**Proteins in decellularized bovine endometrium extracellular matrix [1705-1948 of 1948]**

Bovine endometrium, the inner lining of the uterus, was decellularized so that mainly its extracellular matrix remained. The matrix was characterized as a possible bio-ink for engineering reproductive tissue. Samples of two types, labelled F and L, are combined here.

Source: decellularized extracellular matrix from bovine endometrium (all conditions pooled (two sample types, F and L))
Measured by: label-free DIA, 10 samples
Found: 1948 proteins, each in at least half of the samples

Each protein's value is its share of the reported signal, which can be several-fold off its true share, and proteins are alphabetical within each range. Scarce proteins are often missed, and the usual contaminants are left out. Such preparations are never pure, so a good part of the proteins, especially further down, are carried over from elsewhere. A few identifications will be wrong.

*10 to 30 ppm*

| Gene | Protein name |
| --- | --- |
| AASDHPPT | 4'-phosphopantetheinyl transferase |
| ACAD10 | Acyl-CoA dehydrogenase family, member 10 |
| AGR2 | Anterior gradient 2, protein disulphide isomerase family member |
| AHNAK2 | AHNAK nucleoprotein 2 |
| AK4 | Adenylate kinase 4, mitochondrial |
| AKR1A1 | Aldo-keto reductase family 1 member A1 |
| AMPH | Amphiphysin |
| ARHGAP1 | Rho GTPase activating protein 1 |
| ATG16L1 | Autophagy related 16 like 1 |
| CNTROB | Centrobin, centriole duplication and spindle assembly protein |
| DDX42 | RNA helicase |
| DEK | DEK protein |
| DYNLRB1 | Dynein light chain roadblock-type 1 |
| DYSF | Dysferlin |
| EIF3A | Eukaryotic translation initiation factor 3 subunit A |
| EIF3D | Eukaryotic translation initiation factor 3 subunit D |
| ERH | Enhancer of rudimentary homolog |
| FRG1 | FSHD region 1 |
| FXR2 | FMR1 autosomal homolog 2 |
| G3MXB5 | Ig-like domain-containing protein |
| GMPS | Glutamine amidotransferase |
| GORASP2 | Golgi reassembly stacking protein 2 |
| HEBP1 | Heme-binding protein 1 |
| IL17D | Interleukin 17D |
| KANK1 | KN motif and ankyrin repeat domains 1 |
| KARS1 | Lysine--tRNA ligase |
| KCTD15 | BTB/POZ domain-containing protein KCTD15 |
| LAMTOR2 | Ragulator complex protein LAMTOR2 |
| LOC507443 | Beta_elim_lyase domain-containing protein |
| MAOA | Amine oxidase [flavin-containing] A |
| MAP1A | Microtubule associated protein 1A |
| MBD1 | Methyl-CpG binding domain protein 1 |
| MCCC1 | Methylcrotonoyl-CoA carboxylase 1 |
| MYCBP | c-Myc-binding protein |
| NDUFA2 | NADH dehydrogenase [ubiquinone] 1 alpha subcomplex subunit 2 |
| NDUFS6 | NADH dehydrogenase [ubiquinone] iron-sulfur protein 6, mitochondrial |
| NHP2 | H/ACA ribonucleoprotein complex subunit 2 |
| PALM | Paralemmin |
| PARVA | Parvin alpha |
| PDCD5 | Programmed cell death protein 5 |
| PDP1 | [Pyruvate dehydrogenase [acetyl-transferring]]-phosphatase 1, mitochondrial |
| PEPD | Peptidase D |
| PTBP3 | Polypyrimidine tract binding protein 3 |
| PXN | Paxillin |
| RAB10 | RAB10 protein |
| RAB5B | RAB5B, member RAS onco family |
| RABL2B | RAB, member of RAS onco family like 2B |
| RO60 | Ro60, Y RNA binding protein |
| RPS29 | Small ribosomal subunit protein uS14 |
| RPS4 | Small ribosomal subunit protein eS4 |
| RPS5 | Small ribosomal subunit protein uS7 |
| SCFD1 | Sec1 family domain containing 1 |
| SELENOO | Selenoprotein O |
| SPATA5 | Spermatosis associated 5 |
| SRC | Tyrosine-protein kinase |
| SRP9 | Signal recognition particle 9 kDa protein |
| SSBP3 | Single stranded DNA binding protein 3 |
| TIMP2 | Metalloproteinase inhibitor 2 |
| TMEM43 | Transmembrane protein 43 |
| TRIM56 | E3 ubiquitin-protein ligase TRIM56 |
| TWF1 | Twinfilin-1 |
| UACA | Uveal autoantigen with coiled-coil domains and ankyrin repeats protein |
| UAP1L1 | UDP-N-acetylglucosamine pyrophosphorylase 1 like 1 |
| UBA2 | SUMO-activating enzyme subunit 2 |
| WASHC3 | WASH complex subunit 3 |
| WDR26 | WD repeat domain 26 |

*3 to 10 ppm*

| Gene name | Protein name |
| --- | --- |
| ACSF3 | Malonate--CoA ligase ACSF3, mitochondrial |
| AK1 | Adenylate kinase isoenzyme 1 |
| ANGPT4 | Angiopoietin-4 |
| AP2A2 | AP-2 complex subunit alpha-2 |
| AP3D1 | AP-3 complex subunit delta-1 |
| APCS | Serum amyloid P-component |
| ARFGAP2 | ADP-ribosylation factor GTPase-activating protein 2 |
| ARHGEF1 | Rho guanine nucleotide exchange factor 1 |
| ARL15 | ADP-ribosylation factor-like protein 15 |
| ARPC1B | Actin-related protein 2/3 complex subunit 1B |
| ASF1A | Histone chaperone ASF1A |
| BAG2 | BAG family molecular chaperone regulator 2 |
| BCKDHB | 2-oxoisovalerate dehydrogenase subunit beta, mitochondrial |
| BEB3 | Anion exchange protein |
| BLOC1S1 | Biogenesis of lysosome-related organelles complex 1 subunit 1 |
| BLVRB | Flavin reductase (NADPH) |
| Bv2 | Dynein axonemal heavy chain 9 |
| BZW1 | Basic leucine zipper and W2 domains 1 |
| CALCOCO1 | Calcium-binding and coiled-coil domain-containing protein 1 |
| CARHSP1 | Calcium regulated heat stable protein 1 |
| CARM1 | Coactivator-associated arginine methyltransferase 1 |
| CCDC102A | Coiled-coil domain-containing protein 102A |
| CDC42EP1 | Cdc42 effector protein 1 |
| CDK11B | Cyclin dependent kinase 11B |
| CERT1 | Ceramide transfer protein |
| CKMT1 | Creatine kinase U-type, mitochondrial |
| CLPP | ATP-dependent Clp protease proteolytic subunit, mitochondrial |
| CNP | 2',3'-cyclic-nucleotide 3'-phosphodiesterase |
| COMMD2 | COMM domain containing 2 |
| COMMD3 | COMM domain-containing protein 3 |
| CRTAC1 | Cartilage acidic protein 1 |
| CSTB | Cystatin-B |
| CTTNBP2NL | CTTNBP2 N-terminal like |
| CYFIP1 | Cytoplasmic FMR1-interacting protein |
| CZIB | CXXC motif containing zinc binding protein |
| DDRGK1 | DDRGK domain-containing protein 1 |
| DDX21 | RNA helicase |
| DNM1L | Dynamin-1-like protein |
| DPP7 | DPP7 protein |
| EDC4 | Enhancer of mRNA-decapping protein 4 |
| EHMT2 | Euchromatic histone lysine methyltransferase 2 |
| EIF3C | Eukaryotic translation initiation factor 3 subunit C |
| ENTPD1 | Ectonucleoside triphosphate diphosphohydrolase 1 |
| EPS15 | Epidermal growth factor receptor pathway substrate 15 |
| ERP29 | Endoplasmic reticulum resident protein 29 |
| FMR1 | Synaptic functional regulator FMR1 |
| FUS | RNA-binding protein FUS |
| GFAP | Glial fibrillary acidic protein |
| GLT8D1 | Glycosyltransferase 8 domain-containing protein 1 |
| GMEB2 | Glucocorticoid modulatory element binding protein 2 |
| GMPR2 | GMP reductase 2 |
| GPNMB | Glycoprotein nmb |
| HAGH | Hydroxyacylglutathione hydrolase, mitochondrial |
| HARS1 | Histidine--tRNA ligase, cytoplasmic |
| HDAC7 | Histone deacetylase |
| HIP1 | Huntingtin interacting protein 1 |
| HK1 | Hexokinase |
| HMGB3 | High mobility group protein B3 |
| HSPA12A | Heat shock protein family A (Hsp70) member 12A |
| HSPH1 | Heat shock protein 105 kDa |
| HTRA1 | Serine protease HTRA1 |
| HUWE1 | HECT-type E3 ubiquitin transferase |
| IDUA | Alpha-L-iduronidase |
| IFT27 | Intraflagellar transport protein 27 homolog |
| INTS13 | Integrator complex subunit 13 |
| IQGAP2 | IQ motif containing GTPase activating protein 2 |
| ISY1 | ISY1 splicing factor homolog (S. cerevisiae) |
| ITSN1 | Intersectin 1 |
| KCTD14 | Potassium channel tetramerization domain containing 14 |
| KPNA4 | Importin subunit alpha |
| LCP1 | Lymphocyte cytosolic protein 1 |
| LMAN2 | LMAN2 protein |
| M-RIP | Myosin phosphatase Rho interacting protein |
| MAPRE2 | Microtubule-associated protein RP/EB family member 2 |
| MBD3 | Methyl-CpG binding domain protein 3 |
| MCM5 | DNA replication licensing factor MCM5 |
| MDK | Midkine |
| ME2 | Malic enzyme |
| MED17 | Mediator of RNA polymerase II transcription subunit 17 |
| MEMO1 | Protein MEMO1 |
| MRPS22 | Small ribosomal subunit protein mS22 |
| MXRA8 | Matrix remodeling-associated protein 8 |
| NAGK | N-acetyl-D-glucosamine kinase |
| NBAS | NBAS subunit of NRZ tethering complex |
| NDUFC2 | NADH dehydrogenase [ubiquinone] 1 subunit C2 |
| NEK7 | NIMA related kinase 7 |
| NME3 | Nucleoside diphosphate kinase |
| NNT | NAD(P) transhydrogenase, mitochondrial |
| NOLC1 | Nucleolar and coiled-body phosphoprotein 1 |
| NQO1 | NAD(P)H quinone dehydrogenase 1 |
| NRAS | NRAS protein |
| NUDT3 | Diphosphoinositol polyphosphate phosphohydrolase 1 |
| NUP58 | Nucleoporin 58 |
| NUP93 | Nuclear pore complex protein Nup93 |
| NUTF2 | Nuclear transport factor 2 |
| ODF2 | Outer dense fiber protein 2 |
| OGT | O-GlcNAc transferase subunit p110 |
| OS9 | Protein OS-9 |
| OSTF1 | Osteoclast-stimulating factor 1 |
| PAWR | Pro-apoptotic WT1 regulator |
| PCCA | Propanoyl-CoA:carbon dioxide ligase subunit alpha |
| PCYOX1 | Prenylcysteine oxidase 1 |
| PCYT2 | Ethanolamine-phosphate cytidylyltransferase |
| PDAP1 | PDGFA associated protein 1 |
| PDLIM3 | PDZ and LIM domain protein 3 |
| PDPR | Pyruvate dehydrogenase phosphatase regulatory subunit, mitochondrial |
| PHLDB1 | Pleckstrin homology like domain family B member 1 |
| PIN4 | Peptidyl-prolyl cis-trans isomerase NIMA-interacting 4 |
| PLD3 | 5'-3' exonuclease PLD3 |
| PMPCB | Mitochondrial-processing peptidase subunit beta |
| PODXL | Podocalyxin |
| POLD2 | DNA polymerase delta subunit 2 |
| PPIL4 | Peptidyl-prolyl cis-trans isomerase |
| PPM1G | Protein phosphatase 1G |
| PPP4C | Serine/threonine-protein phosphatase 4 catalytic subunit |
| PPP4R1 | Protein phosphatase 4 regulatory subunit 1 |
| PRMT5 | Protein arginine N-methyltransferase 5 |
| PROS1 | Vitamin K-dependent protein S |
| PRPF8 | PRPF8 protein |
| PSMD11 | 26S proteasome non-ATPase regulatory subunit 11 |
| Q32KM2 | Protein C10 |
| RAB31 | RAB31, member RAS onco family |
| RAB3GAP1 | Rab3 GTPase-activating protein catalytic subunit |
| RAB6A | RAB6A, member RAS onco family |
| RASIP1 | Ras interacting protein 1 |
| RBM10 | RNA binding motif protein 10 |
| RBM15 | RNA binding motif protein 15 |
| RBM45 | RBM45 protein |
| RHEB | GTP-binding protein Rheb |
| RNASET2 | Ribonuclease T2 |
| RPL10A | Large ribosomal subunit protein uL1 |
| RPL13A | Large ribosomal subunit protein uL13 |
| RPL18 | Large ribosomal subunit protein eL18 |
| RPL27 | Large ribosomal subunit protein eL27 |
| RPL28 | Large ribosomal subunit protein eL28 |
| RPL37A | Large ribosomal subunit protein eL43 |
| RPTOR | Regulatory associated protein of MTOR complex 1 |
| RRAD | GTP-binding protein |
| SAA4 | Serum amyloid A-4 protein |
| SAE1 | SUMO-activating enzyme subunit 1 |
| SARDH | Sarcosine dehydrogenase |
| SCLY | Selenocysteine lyase |
| SDCBP | Syntenin |
| SERPINE2 | Serpin peptidase inhibitor, clade E (Nexin, plasminogen activator inhibitor type 1), member 2 |
| SHC1 | SHC-transforming protein 1 |
| SLC25A12 | Solute carrier family 25 member 12 |
| SMARCA5 | SWI/SNF related, matrix associated, actin dependent regulator of chromatin, subfamily a, member 5 |
| SMUG1 | Single-strand selective monofunctional uracil DNA glycosylase |
| SNAPIN | SNARE-associated protein Snapin |
| SPIN1 | Spindlin 1 |
| SPP2 | Secreted phosphoprotein 24 |
| SRPX2 | Sushi repeat-containing protein SRPX2 |
| STAT1 | Signal transducer and activator of transcription |
| STK25 | Serine/threonine-protein kinase 25 |
| STK3 | Non-specific serine/threonine protein kinase |
| STT3A | Dolichyl-diphosphooligosaccharide--protein glycosyltransferase subunit STT3A |
| STXBP4 | Syntaxin binding protein 4 |
| SULT1C2 | Sulfotransferase |
| TARS1 | Threonine--tRNA ligase 1, cytoplasmic |
| TCEB2 | Elongin B |
| TMEM263 | Transmembrane protein 263 |
| TOM1L1 | Target of myb1 like 1 membrane trafficking protein |
| TRADD | Tumor necrosis factor receptor type 1-associated DEATH domain protein |
| TSC22D1 | TSC22 domain family protein 1 |
| TXNRD1 | Thioredoxin reductase 1, cytoplasmic |
| UBE2D2 | Ubiquitin-conjugating enzyme E2 D2 |
| UBXN1 | UBX domain-containing protein 1 |
| UCK1 | Uridine-cytidine kinase 1 |
| VAPB | Vesicle-associated membrane protein-associated protein B |
| WDR18 | WD repeat-containing protein 18 |
| WDR45B | WD repeat domain 45B |
| WTIP | WT1 interacting protein |
| XIAP | X-linked inhibitor of apoptosis |
| XRCC4 | X-ray repair cross complementing 4 |
| ZNF512 | Zinc finger protein 512 |

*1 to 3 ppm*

| Gene | Protein name | Annotated in |
| --- | --- | --- |
| LIMD1 | LIM domain-containing protein 1 | cytoplasm and nucleus |
| NDE1 | NudE neurodevelopment protein 1 |  |
| RAB5A | Ras-related protein Rab-5A | cell membrane and early endosome membrane |